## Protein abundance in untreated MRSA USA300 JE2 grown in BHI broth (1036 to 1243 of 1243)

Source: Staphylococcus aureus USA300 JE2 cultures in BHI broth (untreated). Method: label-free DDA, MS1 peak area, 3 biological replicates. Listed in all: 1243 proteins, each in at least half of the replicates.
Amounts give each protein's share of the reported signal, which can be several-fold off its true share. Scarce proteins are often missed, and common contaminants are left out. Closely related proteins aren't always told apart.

rank	symbol	protein_id	name	abundance (ppm)
1036	USA300HOU_0794	A8Z042	Nucleotide-binding protein USA300HOU_0794	15
1037	recD2	A0A0H2XGK3	ATP-dependent RecD2 DNA helicase	15
1038	SAUSA300_0907	A0A0H2XGF7	GTP pyrophosphokinase	15
1039	holA	A0A0H2XIQ4	DNA polymerase III, delta subunit	15
1040	sdaAB	A0A0H2XGD2	L-serine deaminase	15
1041	SAUSA300_0430	A0A0H2XI47	Serine aminopeptidase S33 domain-containing protein	14
1042	SAUSA300_2384	A0A0H2XIC7	Putative Na+/H+ antiporter	14
1043	SAUSA300_0812	A0A0H2XJ51	Phage capsid protein	14
1044	mgtE	A0A0H2XF27	Magnesium transporter MgtE	14
1045	tag	A0A0H2XEA5	DNA-3-methyladenine glycosidase	14
1046	SAUSA300_0462	A0A0H2XEM8	Uncharacterized protein	14
1047	SAUSA300_0725	A0A0H2XHU8	Bacillithiol system redox-active protein YtxJ	14
1048	purK	A0A0H2XEX9	N5-carboxyaminoimidazole ribonucleotide synthase	14
1049	SAUSA300_0663	A0A0H2XGB5	Putative lipoprotein	14
1050	SAUSA300_1023	A0A0H2XJR8	16S rRNA (Guanine(966)-N(2))-methyltransferase RsmD	14
1051	dnaE	A0A0H2XJJ3	DNA polymerase III subunit alpha	13
1052	SAUSA300_2276	A0A0H2XG69	Peptidase, M20/M25/M40 family	13
1053	arlR	Q2FH23	Response regulator ArlR	13
1054	tcaR	A0A0H2XDW4	Transcriptional regulator TcaR	13
1055	queE	A0A0H2XIN6	7-carboxy-7-deazaguanine synthase	13
1056	SAUSA300_0540	A0A0H2XFV1	HAD-superfamily hydrolase, subfamily IA, variant 1	13
1057	mrnC	A0A0H2XHH0	Mini-ribonuclease 3	13
1058	SAUSA300_0553	A0A0H2XJ34	DUF1806 family protein	13
1059	SAUSA300_2482	A0A0H2XH59	Uncharacterized protein	13
1060	SAUSA300_0790	A0A0H2XJ60	Putative arsenate reductase	13
1061	speG	A0A0H2XGJ0	Spermidine N(1)-acetyltransferase	13
1062	SAUSA300_1965	A0A0H2XJK3	Conserved hypothetical phage protein	13
1063	ald2	Q2FG29	Alanine dehydrogenase 2	13
1064	SAUSA300_2581	A0A0H2XF70	Putative surface anchored protein	13
1065	drp35	Q2FDH3	Lactonase drp35	13
1066	SAUSA300_1349	A0A0H2XIE0	Glycosyl transferase, group 1 family protein	13
1067	trmD	Q2FHJ8	tRNA (guanine-N(1)-)-methyltransferase	12
1068	sbcC	Q2FH88	Nuclease SbcCD subunit C	12
1069	aroK	A8Z477	Shikimate kinase	12
1070	cobB	A0A0H2XID9	NAD-dependent protein deacetylase	12
1071	SAUSA300_2475	A0A0H2XJD6	Acyl-CoA thioesterase	12
1072	hflX	A0A0H2XG39	GTPase HflX	12
1073	SAUSA300_1631	A0A0H2XDZ9	Replication initiation and membrane attachment protein	12
1074	SAUSA300_0093	A0A0H2XFD5	Transcriptional regulator, LysR family domain protein	12
1075	purQ	Q2FI10	Phosphoribosylformylglycinamidine synthase subunit PurQ	12
1076	folB	A0A0H2XEF4	7,8-dihydroneopterin aldolase	12
1077	essB	A0A0H2XG66	Type VII secretion system protein EssB	12
1078	hptR	Q2FK47	Transcriptional regulatory protein HptR	12
1079	SAUSA300_0023	A0A0H2XER1	YycI protein	12
1080	SAUSA300_2260	A0A0H2XI55	Inositol monophosphatase family protein	11
1081	SAUSA300_1018	A0A0H2XK37	SCP-like extracellular protein	11
1082	SAUSA300_0230	A0A0H2XIH0	Putative membrane protein	11
1083	SAUSA300_1516	A0A0H2XGM6	ABC transporter, ATP-binding protein	11
1084	SAUSA300_1254	A0A0H2XFZ5	Putative membrane protein	11
1085	SAUSA300_2004	A0A0H2XFJ4	Gcp-like domain-containing protein	11
1086	SAUSA300_2522	A0A0H2XHA6	DUF4176 domain-containing protein	11
1087	SAUSA300_0309	A0A0H2XG18	Putative hemin import ATP-binding protein HrtA	10
1088	SAUSA300_1980	A0A0H2XI93	Acetyltransferase, GNAT family	10
1089	saeR	Q2FIT4	Response regulator SaeR	10
1090	dltB	A0A0H2XHC5	Teichoic acid D-alanyltransferase	10
1091	SAUSA300_1509	A0A0H2XHE1	Peptidase, rhomboid family	10
1092	SAUSA300_0236	A0A0H2XGK7	PTS system, IIBC components	10
1093	SAUSA300_0648	A0A0H2XG05	ABC transporter, permease protein	10
1094	SAUSA300_2138	A0A0H2XFQ5	Siderophore biosynthesis protein	10
1095	SAUSA300_0740	A0A0H2XJ54	HD domain-containing protein	10
1096	SAUSA300_0658	A0A0H2XI88	Transcriptional regulator, LysR family	10
1097	cvfC	Q2FH09	Conserved virulence factor C	9.8
1098	gcvPA	Q2FGI6	Probable glycine dehydrogenase (decarboxylating) subunit 1	9.7
1099	SAUSA300_1976	A0A0H2XKA6	Probable succinyl-diaminopimelate desuccinylase	9.7
1100	SAUSA300_2525	A0A0H2XFW5	Fructosamine kinase family protein	9.5
1101	SAUSA300_0843	A0A0H2XH04	FeS cluster biogenesis domain-containing protein	9.4
1102	queG	A0A0H2XFV6	Epoxyqueuosine reductase	9.3
1103	SAUSA300_2319	Q2FEC4	Ferredoxin--NADP reductase	9.2
1104	SAUSA300_0724	A0A0H2XIF2	Putative lipoprotein	9.2
1105	whiA	Q2FIM6	Probable cell division protein WhiA	9.2
1106	oppC	A0A0H2XEU4	Oligopeptide ABC transporter, permease protein	9
1107	SAUSA300_1326	A0A0H2XHF9	Putative cell wall enzyme EbsB	9
1108	sodM	Q2FKC6	Superoxide dismutase [Mn/Fe] 2	8.9
1109	SAUSA300_1069	A0A0H2XHW4	Noncanonical pyrimidine nucleotidase, YjjG family	8.9
1110	mfd	Q2FJD8	Transcription-repair-coupling factor	8.8
1111	aroD	A8Z1D4	3-dehydroquinate dehydratase	8.5
1112	glpP	A0A0H2XJE4	Glycerol uptake operon antiterminator regulatory protein	8.4
1113	tetR	A0A0H2XEA4	Biofilm operon icaADBC HTH-type negative transcriptional regulator IcaR	8.3
1114	SAUSA300_0729	A0A0H2XEB7	Integral membrane protein	8.3
1115	SAUSA300_2145	A0A0H2XHB2	Glycine betaine transporter	8.2
1116	SAUSA300_0831	A0A0H2XHL7	Cytosolic protein	8.2
1117	SAUSA300_0503	A0A0H2XF80	Transcriptional regulator, gntR family protein	8.2
1118	SAUSA300_1560	A0A0H2XIM6	Uncharacterized protein	8.2
1119	SAUSA300_0334	A0A0H2XFP7	Transcriptional regulator, MarR family	8.1
1120	SAUSA300_2005	A0A0H2XH58	tRNA threonylcarbamoyladenosine biosynthesis protein TsaE	8
1121	SAUSA300_0943	A0A0H2XJX3	Acetyltransferase, GNAT family family	7.9
1122	SAUSA300_0443	A0A0H2XGH7	YibE/F-like protein	7.8
1123	oppF	A0A0H2XJ57	Oligopeptide ABC transporter, ATP-binding protein	7.7
1124	SAUSA300_2344	A0A0H2XH60	uroporphyrinogen-III C-methyltransferase	7.6
1125	radA	A0A0H2XI63	DNA repair protein RadA	7.6
1126	pyrB	A8Z3N7	Aspartate carbamoyltransferase catalytic subunit	7.5
1127	SAUSA300_2031	A0A0H2XIF8	YdbS-like PH domain-containing protein	7.4
1128	metN2	Q2FII2	Methionine import ATP-binding protein MetN 2	7.4
1129	saeS	Q2FIT5	Histidine protein kinase SaeS	7.4
1130	SAUSA300_1536	A0A0H2XEL8	tRNA (N(6)-L-threonylcarbamoyladenosine(37)-C(2))-methylthiotransferase	7.3
1131	SAUSA300_0579	A0A0H2XH53	Uncharacterized protein	7.2
1132	SAUSA300_2430	Q2FE14	Uncharacterized lipoprotein SAUSA300_2430	7.2
1133	queH	A0A0H2XIP6	Epoxyqueuosine reductase QueH	7.2
1134	cap5P	A0A0H2XG11	UDP-N-acetylglucosamine 2-epimerase (non-hydrolyzing)	7.1
1135	SAUSA300_0671	A0A0H2XIM2	ABC transporter, ATP-binding protein, MsbA family	7.1
1136	SAUSA300_2140	A0A0H2XFX5	D-ornithine--citrate ligase SfnaD	7
1137	infA	Q2FER1	Translation initiation factor IF-1	6.9
1138	malR	A0A0H2XGT9	Maltose operon transcriptional repressor	6.9
1139	SAUSA300_0329	A0A0H2XG46	Putative oxidoreductase	6.8
1140	SAUSA300_1899	A0A0H2XK13	Isochorismatase-like domain-containing protein	6.8
1141	priA	A0A0H2XFV2	Primosomal protein N'	6.8
1142	SAUSA300_2146	A0A0H2XEE2	Zinc-type alcohol dehydrogenase-like protein	6.7
1143	SAUSA300_1584	A0A0H2XE05	ATPase, AAA family	6.7
1144	rnmV	A0A0H2XGL4	Ribonuclease M5	6.7
1145	SAUSA300_0422	A0A0H2XEM1	Uncharacterized protein	6.6
1146	SAUSA300_0746	A0A0H2XHY9	TPR domain protein	6.5
1147	SAUSA300_1693	A0A0H2XFH5	Metallo-beta-lactamase domain-containing protein	6.4
1148	SAUSA300_0643	A0A0H2XJQ4	Acetyltransferase, GNAT family	6.3
1149	rocF	A0A0H2XH65	Arginase	6.2
1150	lytR	Q2FK09	Transcriptional regulatory protein LytR	6.1
1151	SAUSA300_2574	A0A0H2XFI5	Low-complexity protein	6.1
1152	SAUSA300_0303	A0A0H2XGB8	Putative lipoprotein	6.1
1153	epiF	A0A0H2XGC6	Lantibiotic epidermin immunity protein F	6.1
1154	SAUSA300_1846	A0A0H2XIC3	Aromatic acid exporter family protein	6.1
1155	secA2	Q2FDL0	Protein translocase subunit SecA 2	6
1156	SAUSA300_1723	A0A0H2XJ35	Staphylococcal protein	6
1157	SAUSA300_0358	A0A0H2XJ45	Putative 5-methyltetrahydrofolate--homocysteine methyltransferase	5.9
1158	SAUSA300_1236	A0A0H2XEI1	CAP domain-containing protein	5.8
1159	SAUSA300_1252	A0A0H2XIN9	Amino acid carrier protein	5.8
1160	SAUSA300_0526	A0A0H2XI40	Methyltransferase small domain	5.8
1161	SAUSA300_2269	A0A0H2XF08	Uncharacterized protein	5.8
1162	SAUSA300_1440	A0A0H2XET3	Lipoprotein	5.8
1163	hemD	A0A0H2XG56	Uroporphyrinogen-III synthase	5.7
1164	SAUSA300_0375	A0A0H2XI74	phosphoglycerate mutase (2,3-diphosphoglycerate-dependent)	5.6
1165	fapR	A0A0H2XGC4	Transcription factor FapR	5.5
1166	SAUSA300_1706	A0A0H2XJI3	Radical SAM core domain-containing protein	5.5
1167	SAUSA300_0905	A0A0H2XGC0	Putative adenylate cyclase	5.4
1168	SAUSA300_0086	A0A0H2XG96	Uncharacterized protein	5.4
1169	SAUSA300_0767	A0A0H2XFY7	Uncharacterized protein	5.3
1170	SAUSA300_2402	A0A0H2XE31	Antitoxin	5.3
1171	hrcA	A8Z4C1	Heat-inducible transcription repressor HrcA	5.3
1172	SAUSA300_2290	Q2FEF3	Putative 3-methyladenine DNA glycosylase	5.2
1173	SAUSA300_1332	A0A0H2XGQ5	Putative 5'-3' exonuclease	5.1
1174	glpF	A0A0H2XFG7	Glycerol uptake facilitator	5.1
1175	opuCd	A0A0H2XFR2	Glycine betaine/carnitine/choline transport system permease	5
1176	SAUSA300_1184	A0A0H2XG57	Thiamine-binding protein domain-containing protein	5
1177	recQ	A0A0H2XEG6	ATP-dependent DNA helicase RecQ	4.9
1178	SAUSA300_2053	A0A0H2XFR9	YwpF protein	4.8
1179	SAUSA300_1750	A0A0H2XK90	[Genomic island nu Sa beta2]	4.7
1180	SAUSA300_1867	A0A0H2XHE4	Cell wall-active antibiotics response LiaF-like C-terminal domain-containing protein	4.6
1181	hisC	Q2FIR7	Histidinol-phosphate aminotransferase	4.5
1182	SAUSA300_1796	Q2FFP9	UPF0754 membrane protein SAUSA300_1796	4.5
1183	fdhD	A8Z378	Sulfur carrier protein FdhD	4.4
1184	SAUSA300_1987	A0A0H2XHP6	Hydrolase, carbon-nitrogen family	4.4
1185	purH	Q2FI05	Bifunctional purine biosynthesis protein PurH	4.3
1186	spsA	A0A0H2XHY0	Signal peptidase I	4.2
1187	sgtA	A0A0H2XJJ7	Probable transglycosylase	4.2
1188	SAUSA300_2624	A0A0H2XFU6	Putative membrane protein	4.1
1189	ureB	A8Z386	Urease subunit beta	4.1
1190	SAUSA300_1807	A0A0H2XIC1	Amino acid ABC transporter, ATP-binding protein	4.1
1191	SAUSA300_0985	A0A0H2XEN4	Glutaredoxin domain-containing protein	4
1192	sdrE	Q2FJ77	Serine-aspartate repeat-containing protein E	3.9
1193	SAUSA300_0360	A0A0H2XFH9	Cys/Met metabolism PLP-dependent enzyme	3.9
1194	arsC	Q2FFW6	Arsenate reductase	3.7
1195	purC	Q2FI12	Phosphoribosylaminoimidazole-succinocarboxamide synthase	3.6
1196	SAUSA300_1870	Q2FFK6	UPF0421 protein SAUSA300_1870	3.6
1197	sraP	Q2FDK5	Serine-rich adhesin for platelets	3.6
1198	cinA	A0A0H2XEJ4	Putative competence-damage inducible protein	3.6
1199	SAUSA300_1084	A0A0H2XHT5	YggT family protein	3.5
1200	scrR	A0A0H2XI49	Sucrose operon repressor	3.4
1201	hrtB	Q2FED6	Putative hemin transport system permease protein HrtB	3.4
1202	SAUSA300_0786	Q2FIJ2	Organic hydroperoxide resistance protein-like	3.3
1203	SAUSA300_2045	A0A0H2XH61	HD domain protein	3.3
1204	SAUSA300_1116	A0A0H2XG61	thiamine diphosphokinase	3.2
1205	SAUSA300_2585	A0A0H2XGE2	Accessory secretory protein Asp3	3.1
1206	SAUSA300_0022	A0A0H2XID8	YycH protein	3.1
1207	rpoY	Q2FHZ0	DNA-directed RNA polymerase subunit epsilon	3.1
1208	SAUSA300_2295	A0A0H2XE20	Uncharacterized protein	2.9
1209	xseA	A8Z463	Exodeoxyribonuclease 7 large subunit	2.9
1210	norA	A0A0H2XGK0	Quinolone resistance protein NorA	2.8
1211	esxB	A0A0H2XIE9	Type VII secretion system extracellular protein B	2.7
1212	serA	A0A0H2XEW3	D-3-phosphoglycerate dehydrogenase	2.6
1213	SAUSA300_1734	A0A0H2XHD2	Uncharacterized protein	2.5
1214	isdA	Q2FHV1	Iron-regulated surface determinant protein A	2.4
1215	SAUSA300_1215	A0A0H2XIX9	Phage protein	2.4
1216	USA300HOU_1642	A8Z2H1	UPF0735 ACT domain-containing protein USA300HOU_1642	2.2
1217	SAUSA300_0271	A0A0H2XFY2	ABC transporter, ATP-binding protein	2.2
1218	SAUSA300_2106	A0A0H2XI57	Putative transcriptional regulator	2.2
1219	SAUSA300_0771	A0A0H2XHJ1	Acetyltransferase, GNAT family	2.1
1220	mntH	Q2FHX5	Divalent metal cation transporter MntH	2.1
1221	SAUSA300_2399	A0A0H2XE61	ABC transporter, ATP-binding protein	2.1
1222	truA	Q2FES0	tRNA pseudouridine synthase A	2
1223	SAUSA300_2445	A0A0H2XHE3	Transcriptional regulator, MerR family	1.9
1224	SAUSA300_2538	A0A0H2XHD4	Amino acid permease family protein	1.8
1225	SAUSA300_2271	A0A0H2XII0	Phosphosugar-binding transcriptional regulator	1.8
1226	SAUSA300_2168	A0A0H2XIL9	AAA+ ATPase domain-containing protein	1.8
1227	rsgA	A0A0H2XJQ2	Small ribosomal subunit biogenesis GTPase RsgA	1.5
1228	gtfA	A0A0H2XK83	UDP-N-acetylglucosamine--peptide N-acetylglucosaminyltransferase GtfA subunit	1.5
1229	rumA	A0A0H2XEB5	RNA methyltransferase, TrmA family	1.4
1230	SAUSA300_2086	A0A0H2XHY5	Uncharacterized protein	1.4
1231	ureA	Q2FEK5	Urease subunit gamma	1.4
1232	mnhF1	Q2FIC8	Na(+)/H(+) antiporter subunit F1	1.3
1233	SAUSA300_2559	A0A0H2XFT5	DNA-binding response regulator	1.3
1234	SAUSA300_0320	A0A0H2XI72	triacylglycerol lipase	1.2
1235	ugtP	A8Z0C1	Processive diacylglycerol beta-glucosyltransferase	1.2
1236	SAUSA300_0825	Q2FIF3	Probable nitronate monooxygenase	1.1
1237	mutY	A0A0H2XH44	Adenine DNA glycosylase	1.1
1238	SAUSA300_1606	A0A0H2XGA4	DUF4930 family protein	1
1239	SAUSA300_1667	A0A0H2XGM8	Putative glycerophosphoryl diester phosphodiesterase	0.81
1240	betB	A0A0H2XH11	Glycine betaine aldehyde dehydrogenase	0.77
1241	SAUSA300_1359	A0A0H2XFM2	Polyprenyl synthetase	0.71
1242	gltD	A0A0H2XIU7	Glutamate synthase, small subunit	0.5
1243	ybeY	A8Z4A9	Endoribonuclease YbeY	0.3